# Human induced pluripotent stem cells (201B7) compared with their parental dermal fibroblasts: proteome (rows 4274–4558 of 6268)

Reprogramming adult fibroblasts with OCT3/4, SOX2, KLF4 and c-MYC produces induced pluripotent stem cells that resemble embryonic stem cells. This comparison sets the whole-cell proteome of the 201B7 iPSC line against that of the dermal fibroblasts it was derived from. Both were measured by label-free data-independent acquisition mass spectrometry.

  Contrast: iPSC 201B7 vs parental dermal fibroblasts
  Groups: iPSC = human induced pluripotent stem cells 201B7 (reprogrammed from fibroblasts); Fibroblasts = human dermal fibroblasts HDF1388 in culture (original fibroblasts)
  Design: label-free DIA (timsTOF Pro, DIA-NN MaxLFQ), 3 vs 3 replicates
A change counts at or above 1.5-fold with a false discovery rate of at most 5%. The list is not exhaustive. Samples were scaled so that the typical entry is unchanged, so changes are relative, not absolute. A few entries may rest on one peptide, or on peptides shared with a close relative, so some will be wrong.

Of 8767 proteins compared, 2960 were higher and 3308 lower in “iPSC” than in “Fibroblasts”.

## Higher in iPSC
ALDH1A1 [P00352]: 2.3x, 3/3 agree; ANKS1A [Q92625]: 2.3x, 3/3 agree; NUP133 [Q8WUM0]: 2.3x, 3/3 agree; SEH1L [Q96EE3]: 2.3x, 3/3 agree; DARS2 [Q6PI48]: 2.3x, 3/3 agree; SFT2D3 [Q587I9]: 2.3x, 3/3 agree; TSKU [Q8WUA8]: 2.3x, 3/3 agree; TFIP11 [Q9UBB9]: 2.3x, 3/3 agree; CDC5L [Q99459]: 2.3x, 3/3 agree; YBX3 [P16989]: 2.3x, 3/3 agree; MIX23 [Q4VC31]: 2.3x, 3/3 agree; CCT7 [Q99832]: 2.3x, 3/3 agree; NSD1 [Q96L73]: 2.3x, 3/3 agree; STMN1 [P16949]: 2.3x, 3/3 agree; PSMB7 [Q99436]: 2.3x, 3/3 agree; IGF2BP3 [O00425]: 2.3x, 3/3 agree; TRRAP [Q9Y4A5]: 2.3x, 3/3 agree; DHCR7 [Q9UBM7]: 2.3x, 3/3 agree; POLR1F [Q3B726]: 2.3x, 3/3 agree; MED1 [Q15648]: 2.3x, 3/3 agree; PAPSS1 [O43252]: 2.3x, 3/3 agree; POP7 [O75817]: 2.2x, 3/3 agree; NUP35 [Q8NFH5]: 2.2x, 3/3 agree; CCNL1 [Q9UK58]: 2.2x, 3/3 agree; UBE2K [P61086]: 2.2x, 3/3 agree; TAMM41 [Q96BW9]: 2.2x, 3/3 agree; HEXIM2 [Q96MH2]: 2.2x, 3/3 agree.
MRPS14 [O60783]: 2.2x, 3/3 agree; EIF2AK4 [Q9P2K8]: 2.2x, 3/3 agree; IRF2BPL [Q9H1B7]: 2.2x, 3/3 agree; LARP1 [Q6PKG0]: 2.2x, 3/3 agree; CTR9 [Q6PD62]: 2.2x, 3/3 agree; BCL7B [Q9BQE9]: 2.2x, 3/3 agree; PRKDC [P78527]: 2.2x, 3/3 agree; NOP14 [P78316]: 2.2x, 3/3 agree; ZNF512 [Q96ME7]: 2.2x, 3/3 agree; POLG [P54098]: 2.2x, 3/3 agree; DCAF16 [Q9NXF7]: 2.2x, 3/3 agree; SENP3 [Q9H4L4]: 2.2x, 3/3 agree; FAU [P62861]: 2.2x, 3/3 agree; SCAF4 [O95104]: 2.2x, 3/3 agree; POLR3A [O14802]: 2.2x, 3/3 agree; MRPL41 [Q8IXM3]: 2.2x, 3/3 agree; INTS8 [Q75QN2]: 2.2x, 3/3 agree; ALG8 [Q9BVK2]: 2.2x, 3/3 agree; QTRT1 [Q9BXR0]: 2.2x, 3/3 agree; PEX1 [O43933]: 2.2x, 3/3 agree; ZNF592 [Q92610]: 2.2x, 3/3 agree; LRRC20 [Q8TCA0]: 2.2x, 3/3 agree; MRPL2 [Q5T653]: 2.2x, 3/3 agree; PRMT5 [O14744]: 2.2x, 3/3 agree; HSPH1 [Q92598]: 2.2x, 3/3 agree; NUS1 [Q96E22]: 2.2x, 3/3 agree; DENND11 [A4D1U4]: 2.2x, 3/3 agree.
NCBP2 [P52298]: 2.2x, 3/3 agree; CWF19L2 [Q2TBE0]: 2.2x, 3/3 agree; THUMPD1 [Q9NXG2]: 2.2x, 3/3 agree; NDUFAF6 [Q330K2]: 2.2x, 3/3 agree; NTAQ1 [Q96HA8]: 2.2x, 3/3 agree; PRP4K [Q13523]: 2.2x, 3/3 agree; TRABD [Q9H4I3]: 2.2x, 3/3 agree; UBA2 [Q9UBT2]: 2.2x, 3/3 agree; WDR18 [Q9BV38]: 2.2x, 3/3 agree; BICD1 [Q96G01]: 2.2x, 3/3 agree; PTBP3 [O95758]: 2.2x, 3/3 agree; PHACTR4 [Q8IZ21]: 2.2x, 3/3 agree; SYNE2 [Q8WXH0]: 2.2x, 3/3 agree; TBPL1 [P62380]: 2.2x, 3/3 agree; ZC3HC1 [Q86WB0]: 2.2x, 3/3 agree; STX1B [P61266]: 2.2x, 3/3 agree; ZBTB33 [Q86T24]: 2.2x, 3/3 agree; HNRNPA0 [Q13151]: 2.2x, 3/3 agree; PAN3 [Q58A45]: 2.2x, 3/3 agree; THUMPD3 [Q9BV44]: 2.2x, 3/3 agree; CPSF1 [Q10570]: 2.2x, 3/3 agree; RNGTT [O60942]: 2.2x, 3/3 agree; RPA2 [P15927]: 2.2x, 3/3 agree; DMAP1 [Q9NPF5]: 2.2x, 3/3 agree; SMAD4 [Q13485]: 2.2x, 3/3 agree; TMEM201 [Q5SNT2]: 2.2x, 3/3 agree; PTGES3 [Q15185]: 2.2x, 3/3 agree.
LSM8 [O95777]: 2.2x, 3/3 agree; CDC26 [Q8NHZ8]: 2.2x, 3/3 agree; HAT1 [O14929]: 2.2x, 3/3 agree; MIPEP [Q99797]: 2.2x, 3/3 agree; INTS12 [Q96CB8]: 2.2x, 3/3 agree; KEAP1 [Q14145]: 2.2x, 3/3 agree; ANAPC15 [P60006]: 2.2x, 2/2 agree; MRPL20 [Q9BYC9]: 2.2x, 3/3 agree; DNAJC7 [Q99615]: 2.2x, 3/3 agree; DDX5 [P17844]: 2.2x, 3/3 agree; THOC7 [Q6I9Y2]: 2.2x, 3/3 agree; EDIL3 [O43854]: 2.2x, 3/3 agree; SSU72 [Q9NP77]: 2.2x, 3/3 agree; MRGBP [Q9NV56]: 2.2x, 3/3 agree; INTS13 [Q9NVM9]: 2.2x, 3/3 agree; CKS1B [P61024]: 2.2x, 3/3 agree; GTPBP10 [A4D1E9]: 2.2x, 3/3 agree; MRPS17 [Q9Y2R5]: 2.2x, 3/3 agree; KHSRP [Q92945]: 2.2x, 3/3 agree; ZNF146 [Q15072]: 2.2x, 3/3 agree; CWC15 [Q9P013]: 2.2x, 3/3 agree; PLD3 [Q8IV08]: 2.2x, 3/3 agree; ATAD1 [Q8NBU5]: 2.2x, 3/3 agree; U2AF2 [P26368]: 2.2x, 3/3 agree; DHX40 [Q8IX18]: 2.2x, 3/3 agree; TAF1 [P21675]: 2.2x, 3/3 agree; HMBS [P08397]: 2.2x, 3/3 agree.
C9orf78 [Q9NZ63]: 2.2x, 3/3 agree; CUTC [Q9NTM9]: 2.2x, 3/3 agree; PRPF40A [O75400]: 2.2x, 3/3 agree; XRCC4 [Q13426]: 2.2x, 3/3 agree; MRPL54 [Q6P161]: 2.1x, 3/3 agree; SLU7 [O95391]: 2.1x, 3/3 agree; PQBP1 [O60828]: 2.1x, 3/3 agree; YTHDC1 [Q96MU7]: 2.1x, 3/3 agree; CEP97 [Q8IW35]: 2.1x, 3/3 agree; CNGA2 [Q16280]: 2.1x, 3/3 agree; C1QBP [Q07021]: 2.1x, 3/3 agree; JMJD7 [P0C870]: 2.1x, 3/3 agree; LSM12 [Q3MHD2]: 2.1x, 3/3 agree; NUDT2 [P50583]: 2.1x, 3/3 agree; CDK12 [Q9NYV4]: 2.1x, 3/3 agree; TAF9 [Q16594]: 2.1x, 3/3 agree; PPIH [O43447]: 2.1x, 3/3 agree; GEMIN7 [Q9H840]: 2.1x, 3/3 agree; FAM118A [Q9NWS6]: 2.1x, 3/3 agree; ANGEL2 [Q5VTE6]: 2.1x, 3/3 agree; TP53RK [Q96S44]: 2.1x, 3/3 agree; HMGN5 [P82970]: 2.1x, 3/3 agree; POLR1A [O95602]: 2.1x, 3/3 agree; H1-2 [P16403]: 2.1x, 3/3 agree; ISCA2 [Q86U28]: 2.1x, 3/3 agree; THNSL1 [Q8IYQ7]: 2.1x, 3/3 agree; SNRNP70 [P08621]: 2.1x, 3/3 agree.
RCE1 [Q9Y256]: 2.1x, 3/3 agree; KHDC4 [Q7Z7F0]: 2.1x, 3/3 agree; CCDC59 [Q9P031]: 2.1x, 3/3 agree; NUP50 [Q9UKX7]: 2.1x, 3/3 agree; INTS1 [Q8N201]: 2.1x, 3/3 agree; RANGRF [Q9HD47]: 2.1x, 3/3 agree; VPS72 [Q15906]: 2.1x, 3/3 agree; PAAF1 [Q9BRP4]: 2.1x, 3/3 agree.

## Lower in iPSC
DNAJB9 [Q9UBS3]: 2.5x, 2/2 agree; FNDC3A [Q9Y2H6]: 2.5x, 3/3 agree; ZYX [Q15942]: 2.5x, 3/3 agree; DHRSX [Q8N5I4]: 2.5x, 3/3 agree; CCDC88A [Q3V6T2]: 2.5x, 3/3 agree; UBN1 [Q9NPG3]: 2.5x, 3/3 agree; RSU1 [Q15404]: 2.5x, 3/3 agree; CHPF2 [Q9P2E5]: 2.5x, 3/3 agree; HSF1 [Q00613]: 2.5x, 3/3 agree; SLC9A1 [P19634]: 2.5x, 3/3 agree; ATP6V0D1 [P61421]: 2.5x, 3/3 agree; SH3KBP1 [Q96B97]: 2.5x, 3/3 agree; ACTR2 [P61160]: 2.5x, 3/3 agree; TIPRL [O75663]: 2.5x, 3/3 agree; FECH [P22830]: 2.5x, 3/3 agree.
NDUFB6 [O95139]: 2.5x, 3/3 agree; NBEAL1 [Q6ZS30]: 2.5x, 3/3 agree; SLC30A1 [Q9Y6M5]: 2.5x, 3/3 agree; DPP9 [Q86TI2]: 2.5x, 3/3 agree; HLA-H [P01893]: 2.5x, 3/3 agree; ACAD9 [Q9H845]: 2.5x, 3/3 agree; VPS11 [Q9H270]: 2.5x, 3/3 agree; SLC38A7 [Q9NVC3]: 2.5x, 3/3 agree; SSR1 [P43307]: 2.5x, 3/3 agree; NENF [Q9UMX5]: 2.5x, 3/3 agree; COL14A1 [Q05707]: 2.5x, 3/3 agree; RAB27A [P51159]: 2.5x, 3/3 agree; HPS5 [Q9UPZ3]: 2.5x, 3/3 agree; PDPK1 [O15530]: 2.5x, 3/3 agree; GPC6 [Q9Y625]: 2.5x, 3/3 agree.
CLCN7 [P51798]: 2.5x, 3/3 agree; PLXNA1 [Q9UIW2]: 2.5x, 3/3 agree; STUB1 [Q9UNE7]: 2.5x, 3/3 agree; ALG2 [Q9H553]: 2.5x, 3/3 agree; MCFD2 [Q8NI22]: 2.5x, 3/3 agree; DLG5 [Q8TDM6]: 2.5x, 3/3 agree; ARL8A [Q96BM9]: 2.5x, 3/3 agree; BIN3 [Q9NQY0]: 2.5x, 3/3 agree; CAMK1 [Q14012]: 2.5x, 3/3 agree; PURB [Q96QR8]: 2.5x, 3/3 agree; MBTPS1 [Q14703]: 2.5x, 3/3 agree; GHDC [Q8N2G8]: 2.5x, 3/3 agree; PHETA1 [Q8N4B1]: 2.5x, 3/3 agree; RAB6A [P20340]: 2.5x, 3/3 agree; MINDY1 [Q8N5J2]: 2.5x, 3/3 agree.
FHIP2A [Q5W0V3]: 2.5x, 3/3 agree; NADK2 [Q4G0N4]: 2.5x, 3/3 agree; TBK1 [Q9UHD2]: 2.5x, 3/3 agree; GNA13 [Q14344]: 2.5x, 3/3 agree; TFE3 [P19532]: 2.5x, 3/3 agree; FBXL20 [Q96IG2]: 2.5x, 3/3 agree; CEP89 [Q96ST8]: 2.5x, 3/3 agree; CYB561D2 [O14569]: 2.5x, 3/3 agree; SLC25A16 [P16260]: 2.5x, 3/3 agree; GRAMD2B [Q96HH9]: 2.5x, 3/3 agree; PAFAH2 [Q99487]: 2.5x, 3/3 agree; HSPB8 [Q9UJY1]: 2.5x, 3/3 agree; MAP4K4 [O95819]: 2.5x, 3/3 agree; BLVRB [P30043]: 2.5x, 3/3 agree; SLC25A32 [Q9H2D1]: 2.5x, 3/3 agree.
DHRS7 [Q9Y394]: 2.5x, 3/3 agree; SSR3 [Q9UNL2]: 2.4x, 3/3 agree; SNX33 [Q8WV41]: 2.4x, 3/3 agree; SLC30A7 [Q8NEW0]: 2.4x, 3/3 agree; HECTD3 [Q5T447]: 2.4x, 3/3 agree; PFKFB2 [O60825]: 2.4x, 3/3 agree; ATP11A [P98196]: 2.4x, 3/3 agree; NIT2 [Q9NQR4]: 2.4x, 3/3 agree; CLSTN3 [Q9BQT9]: 2.4x, 3/3 agree; CEPT1 [Q9Y6K0]: 2.4x, 3/3 agree; ZNF85 [Q03923]: 2.4x, 3/3 agree; JAK1 [P23458]: 2.4x, 3/3 agree; RNF11 [Q9Y3C5]: 2.4x, 3/3 agree; BLOC1S4 [Q9NUP1]: 2.4x, 3/3 agree; PHKA1 [P46020]: 2.4x, 3/3 agree.
MAVS [Q7Z434]: 2.4x, 3/3 agree; PAQR7 [Q86WK9]: 2.4x, 3/3 agree; ACSF2 [Q96CM8]: 2.4x, 3/3 agree; UNC45A [Q9H3U1]: 2.4x, 3/3 agree; TTC14 [Q96N46]: 2.4x, 3/3 agree; LMAN2 [Q12907]: 2.4x, 3/3 agree; IFT57 [Q9NWB7]: 2.4x, 3/3 agree; DUSP22 [Q9NRW4]: 2.4x, 3/3 agree; KTN1 [Q86UP2]: 2.4x, 3/3 agree; ARSF [P54793]: 2.4x, 3/3 agree; ACTR10 [Q9NZ32]: 2.4x, 3/3 agree; BBS9 [Q3SYG4]: 2.4x, 3/3 agree; DNMBP [Q6XZF7]: 2.4x, 3/3 agree; LIG4 [P49917]: 2.4x, 3/3 agree; HYCC1 [Q9BYI3]: 2.4x, 3/3 agree.
AKT1S1 [Q96B36]: 2.4x, 3/3 agree; TBC1D10A [Q9BXI6]: 2.4x, 3/3 agree; NEK6 [Q9HC98]: 2.4x, 2/2 agree; FBXW2 [Q9UKT8]: 2.4x, 3/3 agree; FDX2 [Q6P4F2]: 2.4x, 3/3 agree; CCDC91 [Q7Z6B0]: 2.4x, 3/3 agree; CYP27A1 [Q02318]: 2.4x, 3/3 agree; BCL2L13 [Q9BXK5]: 2.4x, 3/3 agree; COTL1 [Q14019]: 2.4x, 3/3 agree; NCOA4 [Q13772]: 2.4x, 3/3 agree; MARK3 [P27448]: 2.4x, 3/3 agree; FERMT2 [Q96AC1]: 2.4x, 3/3 agree; ARHGEF10 [O15013]: 2.4x, 3/3 agree; MAOA [P21397]: 2.4x, 3/3 agree; SRXN1 [Q9BYN0]: 2.4x, 3/3 agree.
ACAD11 [Q709F0]: 2.4x, 3/3 agree; PKN2 [Q16513]: 2.4x, 3/3 agree; PLEKHA3 [Q9HB20]: 2.4x, 3/3 agree; SLC16A2 [P36021]: 2.4x, 3/3 agree; ARHGAP31 [Q2M1Z3]: 2.4x, 3/3 agree; CHMP6 [Q96FZ7]: 2.4x, 3/3 agree; CRYZL1 [O95825]: 2.4x, 3/3 agree; ATP6V1H [Q9UI12]: 2.4x, 3/3 agree; USP30 [Q70CQ3]: 2.4x, 3/3 agree; HP1BP3 [Q5SSJ5]: 2.4x, 3/3 agree; SCAPER [Q9BY12]: 2.4x, 3/3 agree; ADD1 [P35611]: 2.4x, 3/3 agree; STK25 [O00506]: 2.4x, 3/3 agree; EOGT [Q5NDL2]: 2.4x, 3/3 agree; RAD23B [P54727]: 2.4x, 3/3 agree.
CAMSAP2 [Q08AD1]: 2.4x, 3/3 agree; ZBTB7B [O15156]: 2.4x, 3/3 agree; SHC1 [P29353]: 2.4x, 3/3 agree; ADARB1 [P78563]: 2.4x, 3/3 agree; MCEE [Q96PE7]: 2.4x, 3/3 agree; MRPL21 [Q7Z2W9]: 2.4x, 3/3 agree; SNX14 [Q9Y5W7]: 2.4x, 3/3 agree; TNFRSF12A [Q9NP84]: 2.4x, 3/3 agree; CRK [P46108]: 2.4x, 3/3 agree; MOB2 [Q70IA6]: 2.3x, 3/3 agree; PSAP [P07602]: 2.3x, 3/3 agree; G3BP2 [Q9UN86]: 2.3x, 3/3 agree; TUB [P50607]: 2.3x, 3/3 agree; CAPZA1 [P52907]: 2.3x, 3/3 agree; TTC21B [Q7Z4L5]: 2.3x, 3/3 agree.
MBTPS2 [O43462]: 2.3x, 3/3 agree; DYNLL2 [Q96FJ2]: 2.3x, 3/3 agree; RPN1 [P04843]: 2.3x, 3/3 agree; WASHC4 [Q2M389]: 2.3x, 3/3 agree; STEAP3 [Q658P3]: 2.3x, 3/3 agree; RTL8C [A6ZKI3]: 2.3x, 3/3 agree; SPG21 [Q9NZD8]: 2.3x, 3/3 agree.